Title: Macaca mulatta GALNT1 – Polypeptide N-acetylgalactosaminyltransferase

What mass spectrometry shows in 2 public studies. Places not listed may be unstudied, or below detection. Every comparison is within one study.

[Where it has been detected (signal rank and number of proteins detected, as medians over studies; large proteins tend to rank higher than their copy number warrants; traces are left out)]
pancreas; #3300 of 5300 (1 study)
cecum; #4000 of 6500 (1 study)
thymus; #4600 of 6800 (1 study)
stomach; #4600 of 6600 (1 study)

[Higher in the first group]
gestation day 110 vs day 85, in albumin-depleted amniotic fluid from pregnant rhesus macaques: 1.5-fold (n=7)
gestation day 135 vs day 85, in albumin-depleted amniotic fluid from pregnant rhesus macaques: 2.5-fold (n=7)